# PA2666 6-carboxy-5,6,7,8-tetrahydropterin synthase, Pseudomonas aeruginosa [Q9I0H2]

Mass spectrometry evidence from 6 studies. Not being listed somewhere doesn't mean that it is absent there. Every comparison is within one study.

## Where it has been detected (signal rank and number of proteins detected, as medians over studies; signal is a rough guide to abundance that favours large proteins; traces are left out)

* cultured cells (Pseudomonas aeruginosa with Pseudomonas phage phiKZ)  #1100 of 2700 (1 study)
* cultured cells  #1400 of 2500 (4 studies, 700 to 1900)
* intracellular in epithelial cells (Pseudomonas aeruginosa with Homo sapiens)  #2900 of 4200 (1 study)

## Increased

* oxaborole-resistant mutant 5 vs wild type [Pseudomonas aeruginosa cultured in LB medium to early stationary phase]: 2.7x (n=4)
* oxaborole-resistant mutant 7 vs wild type [Pseudomonas aeruginosa cultured in LB medium to early stationary phase]: 2.7x (n=4)
* oxaborole-resistant mutant 11 vs wild type [Pseudomonas aeruginosa cultured in LB medium to early stationary phase]: 3.4x (n=4)

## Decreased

* carbenicillin (4 h) vs untreated 4 h control [Pseudomonas aeruginosa clinical isolate LESB58 grown in cation-adjusted Mueller-Hinton broth]: 2.8x (n=4)
* 10 µM D3 vs DMSO [Pseudomonas aeruginosa PAO1 cells]: 1.6x (n=4)